## PFF0380w (Protein PFF0380w), Plasmodium falciparum

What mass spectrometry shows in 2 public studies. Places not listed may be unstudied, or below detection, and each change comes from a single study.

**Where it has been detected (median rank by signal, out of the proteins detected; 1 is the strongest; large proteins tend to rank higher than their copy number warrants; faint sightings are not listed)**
cultured cells  no. 2500 of 3700 (1 study)

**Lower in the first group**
DPL deletion vs wild type, day 9, in Plasmodium falciparum IGP2 gametocytes in cultured human red blood cells: 2.3× (n=4)
DPL deletion vs wild type, day 12, in Plasmodium falciparum IGP2 gametocytes in cultured human red blood cells: 2.4× (n=4)